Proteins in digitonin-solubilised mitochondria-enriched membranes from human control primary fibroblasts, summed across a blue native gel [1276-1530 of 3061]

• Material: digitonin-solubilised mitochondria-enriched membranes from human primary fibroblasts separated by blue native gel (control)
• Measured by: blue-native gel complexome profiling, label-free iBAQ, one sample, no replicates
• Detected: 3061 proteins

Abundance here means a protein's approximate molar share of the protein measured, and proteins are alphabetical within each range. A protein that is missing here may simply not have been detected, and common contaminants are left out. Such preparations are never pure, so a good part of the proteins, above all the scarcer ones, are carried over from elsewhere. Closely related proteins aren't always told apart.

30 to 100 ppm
symbol,accession,protein name,usual location
ABCB7,O75027,"Iron-sulfur clusters transporter ABCB7, mitochondrial",mitochondrion
ABCD3,P28288,ATP-binding cassette sub-family D member 3,peroxisome
ABCE1,P61221,ATP-binding cassette sub-family E member 1,cytoplasm and mitochondrion
ACADS,P16219,"Short-chain specific acyl-CoA dehydrogenase, mitochondrial",mitochondrion
ACSF2,Q96CM8,"Medium-chain acyl-CoA ligase ACSF2, mitochondrial",mitochondrion
ACSL1,P33121,Long-chain-fatty-acid--CoA ligase 1,mitochondrion and peroxisome
ADGRE5,P48960,Adhesion G protein-coupled receptor E5,cell membrane and secreted
ADI1,Q9BV57,Acireductone dioxygenase,cytoplasm and nucleus
ADSS2,P30520,Adenylosuccinate synthetase isozyme 2,cytoplasm and mitochondrion
AGPAT3,Q9NRZ7,1-acyl-sn-glycerol-3-phosphate acyltransferase gamma,endoplasmic reticulum and nucleus
AGTRAP,Q6RW13,Type-1 angiotensin II receptor-associated protein,endoplasmic reticulum and Golgi
AIMP1,Q12904,Aminoacyl tRNA synthase complex-interacting multifunctional protein 1,nucleus and cytoplasm
ALG1,Q9BT22,Chitobiosyldiphosphodolichol beta-mannosyltransferase,endoplasmic reticulum
ALG2,Q9H553,"Alpha-1,3/1,6-mannosyltransferase ALG2",endoplasmic reticulum
ANP32E,Q9BTT0,Acidic leucine-rich nuclear phosphoprotein 32 family member E,cytoplasm and nucleus
AP1B1,Q10567,AP-1 complex subunit beta-1,Golgi and cytoplasmic vesicle
AP1G1,O43747,AP-1 complex subunit gamma-1,Golgi and cytoplasmic vesicle
APOO,Q9BUR5,MICOS complex subunit MIC26,mitochondrion and secreted
APRT,P07741,Adenine phosphoribosyltransferase,cytoplasm
ARFIP1,P53367,Arfaptin-1,Golgi
ARL3,P36405,ADP-ribosylation factor-like protein 3,Golgi and cytoplasm
ARMC10,Q8N2F6,Armadillo repeat-containing protein 10,endoplasmic reticulum and mitochondrion
ARPC5L,Q9BPX5,Actin-related protein 2/3 complex subunit 5-like protein,cytoplasm and cytoskeleton
ATAD1,Q8NBU5,Outer mitochondrial transmembrane helix translocase,mitochondrion and peroxisome
ATOX1,O00244,Copper transport protein ATOX1,
ATP6V0A1,Q93050,V-type proton ATPase 116 kDa subunit a 1,cytoplasmic vesicle and clathrin-coated vesicle membrane
ATP6V1F,Q16864,V-type proton ATPase subunit F,cytoplasmic vesicle and secretory vesicle
BLVRA,P53004,Biliverdin reductase A,cytoplasm and cytosol
BOLA2,Q9H3K6,BolA-like protein 2,cytoplasm and nucleus
BPHL,Q86WA6,Serine hydrolase BPHL,mitochondrion
BZW2,Q9Y6E2,eIF5-mimic protein 1,cytoplasm
CARS2,Q9HA77,"Probable cysteine--tRNA ligase, mitochondrial",mitochondrion
CCDC51,Q96ER9,Mitochondrial potassium channel,mitochondrion
CD276,Q5ZPR3,CD276 antigen,membrane
CD47,Q08722,Leukocyte surface antigen CD47,cell membrane
CDH11,P55287,Cadherin-11,cell membrane
CDK5RAP3,Q96JB5,CDK5 regulatory subunit-associated protein 3,endoplasmic reticulum and cytoplasm
CHCHD2/CHCHD2P9,Q9Y6H1,Coiled-coil-helix-coiled-coil-helix domain-containing protein 2,nucleus and mitochondrion
CHCHD4,Q8N4Q1,Mitochondrial intermembrane space import and assembly protein 40,mitochondrion
CISD2,Q8N5K1,CDGSH iron-sulfur domain-containing protein 2,endoplasmic reticulum and mitochondrion
CLINT1,Q14677,Clathrin interactor 1,cytoplasm and perinuclear region
CLPTM1L,Q96KA5,Lipid scramblase CLPTM1L,endoplasmic reticulum
CNRIP1,Q96F85,CB1 cannabinoid receptor-interacting protein 1,
COL1A2,P08123,Collagen alpha-2(I) chain,secreted and extracellular space
COLGALT1,Q8NBJ5,Procollagen galactosyltransferase 1,endoplasmic reticulum
COPE,O14579,Coatomer subunit epsilon,cytoplasm and Golgi
COPS2,P61201,COP9 signalosome complex subunit 2,cytoplasm and nucleus
COPS4,Q9BT78,COP9 signalosome complex subunit 4,cytoplasm and nucleus
COPS6,Q7L5N1,COP9 signalosome complex subunit 6,nucleus and cytoplasm
COPS7A,Q9UBW8,COP9 signalosome complex subunit 7a,cytoplasm and nucleus
COQ9,O75208,"Ubiquinone biosynthesis protein COQ9, mitochondrial",mitochondrion
COX6B1,P14854,Cytochrome c oxidase subunit 6B1,mitochondrion
CPD,O75976,Carboxypeptidase D,cell membrane
CPT2,P23786,"Carnitine O-palmitoyltransferase 2, mitochondrial",mitochondrion
CTHRC1,Q96CG8,Collagen triple helix repeat-containing protein 1,secreted and extracellular space
CTNND1,O60716,Catenin delta-1,cell junction and adherens junction
DBN1,Q16643,Drebrin,cytoplasm and cell projection
DBNL,Q9UJU6,Drebrin-like protein,cytoplasm and cytoskeleton
DCTN1,Q14203,Dynactin subunit 1,cytoplasm and cytoskeleton
DDX1,Q92499,ATP-dependent RNA helicase DDX1,nucleus and cytoplasm
DNLZ,Q5SXM8,DNL-type zinc finger protein,mitochondrion
DYNC1LI2,O43237,Cytoplasmic dynein 1 light intermediate chain 2,cytoplasm and cytoskeleton
DYNLT1,P63172,Dynein light chain Tctex-type 1,Golgi and cytoplasm
EEF1E1,O43324,Eukaryotic translation elongation factor 1 epsilon-1,cytoplasm and cytosol
EIF3D,O15371,Eukaryotic translation initiation factor 3 subunit D,cytoplasm
EIF3H,O15372,Eukaryotic translation initiation factor 3 subunit H,cytoplasm
EIF3L,Q9Y262,Eukaryotic translation initiation factor 3 subunit L,cytoplasm
EIF5,P55010,Eukaryotic translation initiation factor 5,cytoplasm
EMC3,Q9P0I2,ER membrane protein complex subunit 3,endoplasmic reticulum
EMC8,O43402,ER membrane protein complex subunit 8,endoplasmic reticulum
ENDOD1,O94919,Endonuclease domain-containing 1 protein,secreted
ERLEC1,Q96DZ1,Endoplasmic reticulum lectin 1,endoplasmic reticulum
FAM241A,Q8N8J7,Uncharacterized protein FAM241A,membrane
FAM3C,Q92520,Protein FAM3C,secreted and cytoplasmic vesicle
FAS,P25445,Tumor necrosis factor receptor superfamily member 6,cell membrane and membrane raft
FBLN2,P98095,Fibulin-2,secreted and extracellular space
FDX1,P10109,"Adrenodoxin, mitochondrial",mitochondrion
FGF2,P09038,Fibroblast growth factor 2,secreted and nucleus
FNDC3B,Q53EP0,Fibronectin type III domain-containing protein 3B,membrane
FXN,Q16595,"Frataxin, mitochondrial",mitochondrion and cytoplasm
G3BP1,Q13283,Ras GTPase-activating protein-binding protein 1,cytoplasm and cytosol
G3BP2,Q9UN86,Ras GTPase-activating protein-binding protein 2,cytoplasm and stress granule
GALNT5,Q7Z7M9,Polypeptide N-acetylgalactosaminyltransferase 5,Golgi
GCDH,Q92947,"Glutaryl-CoA dehydrogenase, mitochondrial",mitochondrion
GLB1,P16278,Beta-galactosidase,lysosome and cytoplasm
GLRX3,O76003,Glutaredoxin-3,cytoplasm and cytosol
GNA13,Q14344,Guanine nucleotide-binding protein subunit alpha-13,cell membrane and melanosome
GNAQ,P50148,Guanine nucleotide-binding protein G(q) subunit alpha,cell membrane and Golgi
GOLGA1,Q92805,Golgin subfamily A member 1,Golgi and cytoplasmic vesicle
GORASP2,Q9H8Y8,Golgi reassembly-stacking protein 2,Golgi and endoplasmic reticulum
GPAA1,O43292,GPI-anchor transamidase component GPAA1,endoplasmic reticulum
GPC1,P35052,Glypican-1,cell membrane and endosome
GPS1,Q13098,COP9 signalosome complex subunit 1,cytoplasm and nucleus
GPX1,P07203,Glutathione peroxidase 1,cytoplasm and mitochondrion
GRSF1,Q12849,G-rich sequence factor 1,mitochondrion and cytoplasm
GSTM3,P21266,Glutathione S-transferase Mu 3,cytoplasm
GUK1,Q16774,Guanylate kinase,photoreceptor inner segment and cytoplasm
H4C1,P62805,Histone H4,nucleus and chromosome
HARS1,P12081,"Histidine--tRNA ligase, cytoplasmic",cytoplasm
HCCS,P53701,Holocytochrome c-type synthase,mitochondrion and membrane
HDHD5,Q9BXW7,Haloacid dehalogenase-like hydrolase domain-containing 5,
HEBP2,Q9Y5Z4,Heme-binding protein 2,cytoplasm and mitochondrion
HINT1,P49773,Adenosine 5'-monophosphoramidase HINT1,cytoplasm and nucleus
HSD17B11,Q8NBQ5,Estradiol 17-beta-dehydrogenase 11,endoplasmic reticulum and lipid droplet
HSPH1,Q92598,Heat shock protein 105 kDa,cytoplasm
IDH1,O75874,Isocitrate dehydrogenase [NADP] cytoplasmic,cytoplasm and cytosol
IER3IP1,Q9Y5U9,Immediate early response 3-interacting protein 1,endoplasmic reticulum
IFT25,Q9Y547,Intraflagellar transport protein 25 homolog,cell projection and cilium
IGFBP3,P17936,Insulin-like growth factor-binding protein 3,secreted and nucleus
ILF2,Q12905,Interleukin enhancer-binding factor 2,nucleus and nucleolus
ILF3,Q12906,Interleukin enhancer-binding factor 3,nucleus and nucleolus
IPO7,O95373,Importin-7,cytoplasm and nucleus
ITGA11,Q9UKX5,Integrin alpha-11,membrane
KDSR,Q06136,3-ketodihydrosphingosine reductase,endoplasmic reticulum
KPNA4,O00629,Importin subunit alpha-3,cytoplasm and nucleus
LCLAT1,Q6UWP7,Lysocardiolipin acyltransferase 1,endoplasmic reticulum
LPCAT1,Q8NF37,Lysophosphatidylcholine acyltransferase 1,endoplasmic reticulum and Golgi
LPCAT2,Q7L5N7,Lysophosphatidylcholine acyltransferase 2,endoplasmic reticulum and Golgi
LRRN4CL,Q8ND94,LRRN4 C-terminal-like protein,membrane
LUM,P51884,Lumican,secreted and extracellular space
M6PR,P20645,Cation-dependent mannose-6-phosphate receptor,lysosome
MACROD1,Q9BQ69,ADP-ribose glycohydrolase MACROD1,nucleus
MAP2K1,Q02750,Dual specificity mitogen-activated protein kinase kinase 1,cytoplasm and cytoskeleton
MCFD2,Q8NI22,Multiple coagulation factor deficiency protein 2,endoplasmic reticulum and Golgi
MCUR1,Q96AQ8,Mitochondrial calcium uniporter regulator 1,mitochondrion
MEAK7,Q6P9B6,MTOR-associated protein MEAK7,membrane and cytoplasm
MFGE8,Q08431,Lactadherin,membrane and secreted
MFSD1,Q9H3U5,Lysosomal dipeptide transporter MFSD1,lysosome
MGST1,P10620,Microsomal glutathione S-transferase 1,endoplasmic reticulum and mitochondrion
MIA3,Q5JRA6,Transport and Golgi organization protein 1 homolog,endoplasmic reticulum
MOB1A/MOB1B,Q9H8S9,MOB kinase activator 1A,
MOGS,Q13724,Mannosyl-oligosaccharide glucosidase,endoplasmic reticulum
MOSPD2,Q8NHP6,Motile sperm domain-containing protein 2,endoplasmic reticulum
MPST,P25325,3-mercaptopyruvate sulfurtransferase,cytoplasm and mitochondrion
MRPL10,Q7Z7H8,Large ribosomal subunit protein uL10m,mitochondrion
MRPL19,P49406,Large ribosomal subunit protein bL19m,mitochondrion
MRPL30,Q8TCC3,Large ribosomal subunit protein uL30m,mitochondrion
MRPL35,Q9NZE8,Large ribosomal subunit protein bL35m,mitochondrion
MRPL42,Q9Y6G3,Large ribosomal subunit protein mL42,mitochondrion
MRPL51,Q4U2R6,Large ribosomal subunit protein mL51,mitochondrion
MRPL52,Q86TS9,Large ribosomal subunit protein mL52,mitochondrion
MRPL53,Q96EL3,Large ribosomal subunit protein mL53,mitochondrion
MRPL54,Q6P161,Large ribosomal subunit protein mL54,mitochondrion
MRPS2,Q9Y399,Small ribosomal subunit protein uS2m,mitochondrion
MRPS24,Q96EL2,Small ribosomal subunit protein uS3m,mitochondrion
MRPS26,Q9BYN8,Small ribosomal subunit protein mS26,mitochondrion
MRPS9,P82933,Small ribosomal subunit protein uS9m,mitochondrion
MSRB2,Q9Y3D2,"Methionine-R-sulfoxide reductase B2, mitochondrial",mitochondrion
MT-CO1,P00395,Cytochrome c oxidase subunit 1,mitochondrion
MT-ND1,P03886,NADH-ubiquinone oxidoreductase chain 1,mitochondrion
MT-ND4,P03905,NADH-ubiquinone oxidoreductase chain 4,mitochondrion
MTCH1,Q9NZJ7,Mitochondrial carrier homolog 1,mitochondrion
MTX1,Q13505,Metaxin-1,membrane and mitochondrion
NAPG,Q99747,Gamma-soluble NSF attachment protein,membrane and Golgi
NBAS,A2RRP1,NBAS subunit of NRZ tethering complex,cytoplasm and endoplasmic reticulum
NCSTN,Q92542,Nicastrin,membrane and cytoplasmic vesicle membrane
NDUFB6,O95139,NADH dehydrogenase [ubiquinone] 1 beta subcomplex subunit 6,mitochondrion
NEK7,Q8TDX7,Serine/threonine-protein kinase Nek7,nucleus and cytoplasm
NENF,Q9UMX5,Neudesin,secreted and extracellular space
NFS1,Q9Y697,Cysteine desulfurase,mitochondrion and cytoplasm
NIBAN1,Q9BZQ8,Protein Niban 1,cytoplasm and membrane
NME4,O00746,"Nucleoside diphosphate kinase, mitochondrial",mitochondrion
NUDT2,P50583,Bis(5'-nucleosyl)-tetraphosphatase [asymmetrical],
OLA1,Q9NTK5,Obg-like ATPase 1,cytoplasm and nucleus
P3H4,Q92791,Endoplasmic reticulum protein SC65,endoplasmic reticulum
PC,P11498,"Pyruvate carboxylase, mitochondrial",mitochondrion
PCNA,P12004,Proliferating cell nuclear antigen,nucleus
PDPR,Q8NCN5,"Pyruvate dehydrogenase phosphatase regulatory subunit, mitochondrial",mitochondrion
PDXK,O00764,Pyridoxal kinase,cytoplasm and cytosol
PFKL,P17858,"ATP-dependent 6-phosphofructokinase, liver type",cytoplasm
PGM3,O95394,Phosphoacetylglucosamine mutase,
PHPT1,Q9NRX4,14 kDa phosphohistidine phosphatase,cytoplasm
PIEZO1,Q92508,Piezo-type mechanosensitive ion channel component 1,endoplasmic reticulum and cell membrane
PIGU,Q9H490,GPI-anchor transamidase component PIGU,endoplasmic reticulum
PLSCR3,Q9NRY6,Phospholipid scramblase 3,mitochondrion and nucleus
PODXL,O00592,Podocalyxin,apical cell membrane and cell projection
PPP1R7,Q15435,Protein phosphatase 1 regulatory subunit 7,nucleus
PRKAR1A,P10644,cAMP-dependent protein kinase type I-alpha regulatory subunit,cell membrane
PRKAR2A,P13861,cAMP-dependent protein kinase type II-alpha regulatory subunit,cytoplasm and cell membrane
PSMD1,Q99460,26S proteasome non-ATPase regulatory subunit 1,
PSMD14,O00487,26S proteasome non-ATPase regulatory subunit 14,
PSMD4,P55036,26S proteasome non-ATPase regulatory subunit 4,
PSMD8,P48556,26S proteasome non-ATPase regulatory subunit 8,
PTP4A2,Q12974,Protein tyrosine phosphatase type IVA 2,cell membrane and early endosome
PTX3,P26022,Pentraxin-related protein PTX3,secreted
PVR,P15151,Poliovirus receptor,cell membrane and secreted
PYCARD,Q9ULZ3,Apoptosis-associated speck-like protein containing a CARD,cytoplasm and inflammasome
QARS1,P47897,Glutamine--tRNA ligase,cytoplasm and cytosol
RAB22A,Q9UL26,Ras-related protein Rab-22A,endosome membrane and cell membrane
RAB35,Q15286,Ras-related protein Rab-35,cell membrane and membrane
RAC2,P15153,Ras-related C3 botulinum toxin substrate 2,cytoplasm
RDH11,Q8TC12,Retinol dehydrogenase 11,endoplasmic reticulum
RDX,P35241,Radixin,cell membrane and cytoplasm
RNPEP,Q9H4A4,Aminopeptidase B,secreted
RTCB,Q9Y3I0,RNA-splicing ligase RtcB homolog,nucleus and cytoplasm
SAR1B,Q9Y6B6,Small COPII coat GTPase SAR1B,endoplasmic reticulum and Golgi
SARS1,P49591,"Serine--tRNA ligase, cytoplasmic",cytoplasm and nucleus
SARS2,Q9NP81,"Serine--tRNA ligase, mitochondrial",mitochondrion
SCO1,O75880,"Protein SCO1 homolog, mitochondrial",mitochondrion
SEC13,P55735,Protein SEC13 homolog,cytoplasmic vesicle and copii-coated vesicle membrane
SEC31A,O94979,Protein transport protein Sec31A,cytoplasm and cytoplasmic vesicle
SELENOM,Q8WWX9,Selenoprotein M,cytoplasm and perinuclear region
SERBP1,Q8NC51,SERPINE1 mRNA-binding protein 1,cytoplasm and nucleus
SERPINB6,P35237,Serpin B6,cytoplasm
SH3BGRL,O75368,Adapter SH3BGRL,cytoplasm and cytosol
SH3GLB1,Q9Y371,Endophilin-B1,cytoplasm and Golgi
SLC12A4,Q9UP95,Solute carrier family 12 member 4,cell membrane
SLC16A2,P36021,Monocarboxylate transporter 8,cell membrane and apical cell membrane
SLC25A13,Q9UJS0,"Electrogenic aspartate/glutamate antiporter SLC25A13, mitochondrial",mitochondrion
SLC2A1,P11166,"Solute carrier family 2, facilitated glucose transporter member 1",cell membrane and melanosome
SLC41A3,Q96GZ6,Solute carrier family 41 member 3,mitochondrion
SLC44A1,Q8WWI5,Choline transporter-like protein 1,cell membrane and mitochondrion
SLC7A1,P30825,High affinity cationic amino acid transporter 1,cell membrane
SMDT1,Q9H4I9,"Essential MCU regulator, mitochondrial",mitochondrion
SNTB2,Q13425,Beta-2-syntrophin,membrane and cytoplasmic vesicle
SNX1,Q13596,Sorting nexin-1,endosome membrane and Golgi
SNX18,Q96RF0,Sorting nexin-18,endomembrane system and endosome membrane
SNX2,O60749,Sorting nexin-2,early endosome membrane and cell projection
SPTLC2,O15270,Serine palmitoyltransferase 2,endoplasmic reticulum
SRP14,P37108,Signal recognition particle 14 kDa protein,cytoplasm
SRSF2,Q01130,Serine/arginine-rich splicing factor 2,nucleus and nucleoplasm
SSB,P05455,Lupus La protein,nucleus
STOM,P27105,Stomatin,cell membrane and cytoplasm
STX8,Q9UNK0,Syntaxin-8,membrane
SUGT1,Q9Y2Z0,Protein SGT1 homolog,cytoplasm and nucleus
TAP1,Q03518,Antigen peptide transporter 1,endoplasmic reticulum
TIMM22,Q9Y584,Mitochondrial import inner membrane translocase subunit Tim22,mitochondrion
TIMM29,Q9BSF4,Mitochondrial import inner membrane translocase subunit Tim29,mitochondrion
TK2,O00142,"Thymidine kinase 2, mitochondrial",mitochondrion
TMBIM1,Q969X1,Protein lifeguard 3,membrane and lysosome
TMEM11,P17152,"Transmembrane protein 11, mitochondrial",mitochondrion
TMEM147,Q9BVK8,BOS complex subunit TMEM147,endoplasmic reticulum and nucleus
TMEM70,Q9BUB7,"Transmembrane protein 70, mitochondrial",mitochondrion
TMTC3,Q6ZXV5,Protein O-mannosyl-transferase TMTC3,membrane and endoplasmic reticulum
TMX2,Q9Y320,Thioredoxin-related transmembrane protein 2,endoplasmic reticulum and mitochondrion
TOR1A,O14656,Torsin-1A,endoplasmic reticulum and nucleus
TOR1B,O14657,Torsin-1B,endoplasmic reticulum and nucleus
TP53I11,E9PIK4,Tumor protein p53-inducible protein 11,
TPP1,O14773,Tripeptidyl-peptidase 1,lysosome and melanosome
TRAM2,Q15035,Translocating chain-associated membrane protein 2,membrane
TRMT10C,Q7L0Y3,tRNA methyltransferase 10 homolog C,mitochondrion
TRMT112,Q9UI30,Multifunctional methyltransferase subunit TRM112-like protein,nucleus and nucleoplasm
TSPAN4,O14817,Tetraspanin-4,cell membrane
TUBB8,Q3ZCM7,Tubulin beta-8 chain,cytoplasm and cytoskeleton
UAP1,Q16222,UDP-N-acetylhexosamine pyrophosphorylase,cytoplasm and cytosol
UBL5,Q9BZL1,Ubiquitin-like protein 5,cytoplasm and nucleus
UFL1,O94874,E3 UFM1-protein ligase 1,endoplasmic reticulum and cytoplasm
UROD,P06132,Uroporphyrinogen decarboxylase,cytoplasm and cytosol
USP14,P54578,Ubiquitin carboxyl-terminal hydrolase 14,cytoplasm and cell membrane
USP5,P45974,Ubiquitin carboxyl-terminal hydrolase 5,cytoplasm and stress granule
VAMP5,O95183,Vesicle-associated membrane protein 5,cell membrane and endomembrane system
VAPB,O95292,Vesicle-associated membrane protein-associated protein B/C,endoplasmic reticulum
YIF1A,O95070,Protein YIF1A,endoplasmic reticulum and Golgi
ZC3H15,Q8WU90,Zinc finger CCCH domain-containing protein 15,cytoplasm and nucleus
ZW10,O43264,Centromere/kinetochore protein zw10 homolog,cytoplasm and endoplasmic reticulum